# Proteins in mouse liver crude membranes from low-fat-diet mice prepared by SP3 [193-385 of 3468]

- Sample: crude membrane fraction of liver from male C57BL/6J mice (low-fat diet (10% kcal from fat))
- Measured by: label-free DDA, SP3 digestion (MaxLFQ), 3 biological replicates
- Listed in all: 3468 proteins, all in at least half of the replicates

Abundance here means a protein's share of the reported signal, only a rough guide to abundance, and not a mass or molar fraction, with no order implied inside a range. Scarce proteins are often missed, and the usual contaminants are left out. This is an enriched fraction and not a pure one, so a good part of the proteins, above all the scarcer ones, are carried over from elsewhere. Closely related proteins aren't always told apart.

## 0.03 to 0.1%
- Aadac (Arylacetamide deacetylase) | known location: endoplasmic reticulum and microsome membrane
- Aass (Alpha-aminoadipic semialdehyde synthase, mitochondrial) | known location: mitochondrion
- Abhd14b (Putative protein-lysine deacylase ABHD14B) | known location: cytoplasm and nucleus
- Acaa1a (3-ketoacyl-CoA thiolase A, peroxisomal) | known location: peroxisome
- Acads (Short-chain specific acyl-CoA dehydrogenase, mitochondrial) | known location: mitochondrion
- Acat2 (Acetyl-CoA acetyltransferase, cytosolic) | known location: cytoplasm and cytosol
- Acly (ATP-citrate synthase) | known location: cytoplasm and cytosol
- Aco1 (Cytoplasmic aconitate hydratase) | known location: cytoplasm and cytosol
- Acsf2 (Medium-chain acyl-CoA ligase ACSF2, mitochondrial) | known location: mitochondrion
- Acsl5 (Long-chain-fatty-acid--CoA ligase 5) | known location: mitochondrion and endoplasmic reticulum
- Acsm1 (Acyl-coenzyme A synthetase ACSM1, mitochondrial) | known location: mitochondrion
- Aifm1 (Apoptosis-inducing factor 1, mitochondrial) | known location: mitochondrion and cytoplasm
- Akr1c13 (Aldo-keto reductase family 1 member C13)
- Akr7a2 (Aflatoxin B1 aldehyde reductase member 2) | known location: mitochondrion and Golgi
- Aldh1a7 (Aldehyde dehydrogenase, cytosolic 1) | known location: cytoplasm
- Aldh9a1 (4-trimethylaminobutyraldehyde dehydrogenase) | known location: cytoplasm and cytosol
- Amdhd1 (Probable imidazolonepropionase)
- Anxa6 (Annexin A6) | known location: cytoplasm and melanosome
- Apoe (Apolipoprotein E) | known location: secreted and extracellular space
- Atp1a1 (Sodium/potassium-transporting ATPase subunit alpha-1) | known location: cell membrane and basolateral cell membrane
- Atp5f1e (ATP synthase F(1) complex subunit epsilon, mitochondrial) | known location: mitochondrion
- Atp5mk (ATP synthase F(0) complex subunit k, mitochondrial) | known location: mitochondrion
- Atp5pf (ATP synthase peripheral stalk subunit F6, mitochondrial) | known location: mitochondrion
- Blvrb (Flavin reductase (NADPH)) | known location: cytoplasm
- Cbr1 (Carbonyl reductase [NADPH] 1) | known location: cytoplasm
- Ces2e (Pyrethroid hydrolase Ces2e) | known location: microsome
- Chdh (Choline dehydrogenase, mitochondrial) | known location: mitochondrion
- Cisd1 (CDGSH iron-sulfur domain-containing protein 1) | known location: mitochondrion
- Comt (Catechol O-methyltransferase) | known location: cytoplasm and cell membrane
- Cox6b1 (Cytochrome c oxidase subunit 6B1) | known location: mitochondrion
- Cox7a2 (Cytochrome c oxidase subunit 7A2, mitochondrial) | known location: mitochondrion
- Cpt1a (Carnitine O-palmitoyltransferase 1, liver isoform) | known location: mitochondrion
- Cpt2 (Carnitine O-palmitoyltransferase 2, mitochondrial) | known location: mitochondrion
- Csad (Cysteine sulfinic acid decarboxylase)
- Cycs (Cytochrome c, somatic) | known location: mitochondrion
- Cyp27a1 (Sterol 26-hydroxylase, mitochondrial) | known location: mitochondrion
- Cyp2f2 (Cytochrome P450 2F2) | known location: endoplasmic reticulum and microsome membrane
- Dbt (Lipoamide acyltransferase component of branched-chain alpha-keto acid dehydrogenase complex, mitochondrial) | known location: mitochondrion
- Dhrs4 (Dehydrogenase/reductase SDR family member 4) | known location: peroxisome
- Dlat (Dihydrolipoyllysine-residue acetyltransferase component of pyruvate dehydrogenase complex, mitochondrial) | known location: mitochondrion
- Dld (Dihydrolipoyl dehydrogenase, mitochondrial) | known location: mitochondrion and nucleus
- Dmgdh (Dimethylglycine dehydrogenase, mitochondrial) | known location: mitochondrion
- Dpp4 (Dipeptidyl peptidase 4) | known location: secreted and cell membrane
- Dpys (Dihydropyrimidinase)
- Eef1d (Elongation factor 1-delta) | known location: nucleus
- Eef1g (Elongation factor 1-gamma)
- Eef2 (Elongation factor 2) | known location: cytoplasm and nucleus
- Esd (S-formylglutathione hydrolase) | known location: cytoplasm and cytoplasmic vesicle
- Esrp2 (Epithelial splicing regulatory protein 2) | known location: nucleus
- Fabp2 (Fatty acid-binding protein, intestinal) | known location: cytoplasm
- Fau (Ubiquitin-like FUBI-ribosomal protein eS30 fusion protein) | known location: nucleus and cytoplasm
- Fh (Fumarate hydratase, mitochondrial) | known location: mitochondrion and cytoplasm
- Fmo1 (Flavin-containing monooxygenase 1) | known location: endoplasmic reticulum
- Fn3krp (Ketosamine-3-kinase)
- Ftcd (Formimidoyltransferase-cyclodeaminase) | known location: cytoplasm and cytoskeleton
- Gbe1 (1,4-alpha-glucan-branching enzyme)
- Gcdh (Glutaryl-CoA dehydrogenase, mitochondrial) | known location: mitochondrion
- Glyat (Glycine N-acyltransferase) | known location: mitochondrion
- Got1 (Aspartate aminotransferase, cytoplasmic) | known location: cytoplasm
- Gpd1 (Glycerol-3-phosphate dehydrogenase [NAD(+)], cytoplasmic) | known location: cytoplasm
- Grhpr (Glyoxylate reductase/hydroxypyruvate reductase)
- Gsta4 (Glutathione S-transferase A4) | known location: cytoplasm
- Gstm3 (Glutathione S-transferase Mu 3) | known location: cytoplasm
- Gstt1 (Glutathione S-transferase theta-1) | known location: cytoplasm and nucleus
- H1-0 (Histone H1.0) | known location: nucleus and chromosome
- H1-3 (Histone H1.3) | known location: nucleus and chromosome
- H2ac4 (Histone H2A type 1-B) | known location: nucleus and chromosome
- Hacl1 (2-hydroxyacyl-CoA lyase 1) | known location: peroxisome
- Hmgcl (Hydroxymethylglutaryl-CoA lyase, mitochondrial) | known location: mitochondrion and peroxisome
- Hnrnpa2b1 (Heterogeneous nuclear ribonucleoproteins A2/B1) | known location: nucleus and nucleoplasm
- Hsd17b10 (3-hydroxyacyl-CoA dehydrogenase type-2) | known location: mitochondrion
- Hsd17b13 (17-beta-hydroxysteroid dehydrogenase 13) | known location: lipid droplet and endoplasmic reticulum
- Hsp90b1 (Endoplasmin) | known location: endoplasmic reticulum and sarcoplasmic reticulum lumen
- Hspe1 (10 kDa heat shock protein, mitochondrial) | known location: mitochondrion
- Idh2 (Isocitrate dehydrogenase [NADP], mitochondrial) | known location: mitochondrion
- Larp4 (La-related protein 4) | known location: cytoplasm and stress granule
- Maob (Amine oxidase [flavin-containing] B) | known location: mitochondrion
- Me1 (NADP-dependent malic enzyme) | known location: cytoplasm
- Mgst3 (Glutathione S-transferase 3, mitochondrial) | known location: mitochondrion
- Mtarc1 (Mitochondrial amidoxime-reducing component 1) | known location: mitochondrion and membrane
- Mtarc2 (Mitochondrial amidoxime reducing component 2) | known location: mitochondrion and peroxisome
- Mtch2 (Mitochondrial carrier homolog 2) | known location: mitochondrion
- Mthfd1 (C-1-tetrahydrofolate synthase, cytoplasmic) | known location: cytoplasm
- Mttp (Microsomal triglyceride transfer protein large subunit) | known location: endoplasmic reticulum and Golgi
- Mup17 (Major urinary protein 17) | known location: secreted
- Mup2 (Major urinary protein 2) | known location: secreted
- Mup20 (Major urinary protein 20) | known location: secreted
- Naa16 (N-alpha-acetyltransferase 16, NatA auxiliary subunit)
- Nat8f1 (N-acetyltransferase 8F1) | known location: membrane
- Ndrg2 (Protein NDRG2) | known location: cytoplasm and perinuclear region
- Ndufa13 (NADH dehydrogenase [ubiquinone] 1 alpha subcomplex subunit 13) | known location: mitochondrion and nucleus
- Ndufb11 (NADH dehydrogenase [ubiquinone] 1 beta subcomplex subunit 11, mitochondrial) | known location: mitochondrion
- Ndufs1 (NADH-ubiquinone oxidoreductase 75 kDa subunit, mitochondrial) | known location: mitochondrion
- Oat (Ornithine aminotransferase, mitochondrial) | known location: mitochondrion
- Ogdh (2-oxoglutarate dehydrogenase complex component E1) | known location: mitochondrion and nucleus
- Onecut2 (One cut domain family member 2) | known location: nucleus
- Pah (Phenylalanine-4-hydroxylase)
- Park7 (Parkinson disease protein 7 homolog) | known location: cell membrane and cytoplasm
- Pbld1 (Phenazine biosynthesis-like domain-containing protein 1)
- Pcbd1 (Pterin-4-alpha-carbinolamine dehydratase) | known location: cytoplasm and nucleus
- Pcca (Propionyl-CoA carboxylase alpha chain, mitochondrial) | known location: mitochondrion
- Pdha1 (Pyruvate dehydrogenase E1 component subunit alpha, somatic form, mitochondrial) | known location: mitochondrion
- Pdhb (Pyruvate dehydrogenase E1 component subunit beta, mitochondrial) | known location: mitochondrion
- Pebp1 (Phosphatidylethanolamine-binding protein 1) | known location: cytoplasm
- Pecr (Peroxisomal trans-2-enoyl-CoA reductase) | known location: peroxisome
- Pfn1 (Profilin-1) | known location: cytoplasm and cytoskeleton
- Pgm1 (Phosphoglucomutase-1) | known location: cytoplasm
- Plin2 (Perilipin-2) | known location: membrane and lipid droplet
- Por (NADPH--cytochrome P450 reductase) | known location: endoplasmic reticulum
- Ppa1 (Inorganic pyrophosphatase) | known location: cytoplasm
- Ppib (Peptidyl-prolyl cis-trans isomerase B) | known location: endoplasmic reticulum and melanosome
- Prdx2 (Peroxiredoxin-2) | known location: cytoplasm
- Prdx3 (Thioredoxin-dependent peroxide reductase, mitochondrial) | known location: mitochondrion and cytoplasm
- Psma1 (Proteasome subunit alpha type-1) | known location: cytoplasm and nucleus
- Psma5 (Proteasome subunit alpha type-5) | known location: cytoplasm and nucleus
- Psma6 (Proteasome subunit alpha type-6) | known location: cytoplasm and nucleus
- Psma7 (Proteasome subunit alpha type-7) | known location: cytoplasm and nucleus
- Psmb1 (Proteasome subunit beta type-1) | known location: cytoplasm and nucleus
- Psmb4 (Proteasome subunit beta type-4) | known location: cytoplasm and nucleus
- Ptms (Parathymosin)
- Pzp (Pregnancy zone protein) | known location: secreted
- Qprt (Nicotinate-nucleotide pyrophosphorylase [carboxylating])
- Rab1a (Ras-related protein Rab-1A) | known location: Golgi and endoplasmic reticulum
- Rack1 (Small ribosomal subunit protein RACK1) | known location: cell membrane and cytoplasm
- Reep6 (Receptor expression-enhancing protein 6) | known location: endoplasmic reticulum and cytoplasmic vesicle
- Rpl10 (Large ribosomal subunit protein uL16) | known location: cytoplasm
- Rpl10a (Large ribosomal subunit protein uL1) | known location: cytoplasm
- Rpl11 (Large ribosomal subunit protein uL5) | known location: nucleus and nucleolus
- Rpl12 (Large ribosomal subunit protein uL11) | known location: cytoplasm
- Rpl13 (Large ribosomal subunit protein eL13) | known location: cytoplasm
- Rpl13a (Large ribosomal subunit protein uL13) | known location: cytoplasm
- Rpl14 (Large ribosomal subunit protein eL14) | known location: cytoplasm
- Rpl19 (Large ribosomal subunit protein eL19) | known location: cytoplasm
- Rpl21 (Large ribosomal subunit protein eL21) | known location: cytoplasm and cytosol
- Rpl22 (Large ribosomal subunit protein eL22) | known location: cytoplasm
- Rpl23 (Large ribosomal subunit protein uL14) | known location: cytoplasm
- Rpl23a (Large ribosomal subunit protein uL23) | known location: cytoplasm and nucleus
- Rpl27 (Large ribosomal subunit protein eL27) | known location: cytoplasm and cytosol
- Rpl29 (Large ribosomal subunit protein eL29) | known location: cytoplasm
- Rpl31 (Large ribosomal subunit protein eL31) | known location: cytoplasm
- Rpl34 (Large ribosomal subunit protein eL34) | known location: cytoplasm and cytosol
- Rpl35 (Large ribosomal subunit protein uL29) | known location: cytoplasm
- Rpl4 (Large ribosomal subunit protein uL4) | known location: cytoplasm
- Rpl5 (Large ribosomal subunit protein uL18) | known location: cytoplasm and nucleus
- Rpl6 (Large ribosomal subunit protein eL6) | known location: cytoplasm and cytosol
- Rpl7 (Large ribosomal subunit protein uL30) | known location: cytoplasm
- Rpl8 (Large ribosomal subunit protein uL2) | known location: cytoplasm
- Rplp0 (Large ribosomal subunit protein uL10) | known location: nucleus and cytoplasm
- Rplp1 (Large ribosomal subunit protein P1)
- Rps10 (Small ribosomal subunit protein eS10) | known location: cytoplasm and nucleus
- Rps11 (Small ribosomal subunit protein uS17) | known location: cytoplasm and nucleus
- Rps12 (Small ribosomal subunit protein eS12) | known location: nucleus and nucleolus
- Rps13 (Small ribosomal subunit protein uS15) | known location: cytoplasm and nucleus
- Rps14 (Small ribosomal subunit protein uS11) | known location: cytoplasm and nucleus
- Rps15 (Small ribosomal subunit protein uS19) | known location: cytoplasm
- Rps15a (Small ribosomal subunit protein uS8) | known location: cytoplasm and nucleus
- Rps16 (Small ribosomal subunit protein uS9) | known location: cytoplasm and nucleus
- Rps17 (Small ribosomal subunit protein eS17) | known location: cytoplasm and nucleus
- Rps18 (Small ribosomal subunit protein uS13) | known location: cytoplasm
- Rps19 (Small ribosomal subunit protein eS19) | known location: cytoplasm and nucleus
- Rps2 (Small ribosomal subunit protein uS5) | known location: cytoplasm and nucleus
- Rps26 (Small ribosomal subunit protein eS26) | known location: cytoplasm and cytosol
- Rps3a (Small ribosomal subunit protein eS1) | known location: cytoplasm and nucleus
- Rps4x (Small ribosomal subunit protein eS4) | known location: cytoplasm and nucleus
- Rps5 (Small ribosomal subunit protein uS7) | known location: cytoplasm and nucleus
- Rps6 (Small ribosomal subunit protein eS6) | known location: cytoplasm and nucleus
- Rps9 (Small ribosomal subunit protein uS4) | known location: cytoplasm and nucleus
- Sar1b (Small COPII coat GTPase SAR1B) | known location: endoplasmic reticulum and Golgi
- Scd1 (Acyl-CoA desaturase 1) | known location: endoplasmic reticulum and microsome membrane
- Sdhb (Succinate dehydrogenase [ubiquinone] iron-sulfur subunit, mitochondrial) | known location: mitochondrion
- Sec14l2 (SEC14-like protein 2) | known location: cytoplasm and nucleus
- Selenbp1 (Methanethiol oxidase) | known location: nucleus and cytoplasm
- Serpina1b (Alpha-1-antitrypsin 1-2) | known location: secreted
- Shmt2 (Serine hydroxymethyltransferase, mitochondrial) | known location: mitochondrion and cytoplasm
- Slc10a1 (Hepatic sodium/bile acid cotransporter) | known location: cell membrane
- Slc12a2 (Solute carrier family 12 member 2) | known location: basolateral cell membrane
- Slc25a1 (Tricarboxylate transport protein, mitochondrial) | known location: mitochondrion
- Slc25a20 (Mitochondrial carnitine/acylcarnitine carrier protein) | known location: mitochondrion
- Slc27a5 (Long-chain fatty acid transport protein 5) | known location: endoplasmic reticulum and microsome
- Sptb (Spectrin beta chain, erythrocytic) | known location: cytoplasm and cytoskeleton
- Stard10 (START domain-containing protein 10) | known location: cell projection and cilium
- Suclg1 (Succinate--CoA ligase [ADP/GDP-forming] subunit alpha, mitochondrial) | known location: mitochondrion
- Suclg2 (Succinate--CoA ligase [GDP-forming] subunit beta, mitochondrial) | known location: mitochondrion
- Tf (Serotransferrin) | known location: secreted
- Tmem205 (Transmembrane protein 205) | known location: membrane
- Txn (Thioredoxin) | known location: nucleus and cytoplasm
- Ugdh (UDP-glucose 6-dehydrogenase)
- Uqcr10 (Cytochrome b-c1 complex subunit 9) | known location: mitochondrion
- Uqcrfs1 (Cytochrome b-c1 complex subunit Rieske, mitochondrial) | known location: mitochondrion
- Uqcrq (Cytochrome b-c1 complex subunit 8) | known location: mitochondrion
- Vcp (Transitional endoplasmic reticulum ATPase) | known location: cytoplasm and cytosol
- Ywhae (14-3-3 protein epsilon) | known location: nucleus and cytoplasm
- Ywhaz (14-3-3 protein zeta/delta) | known location: cytoplasm and melanosome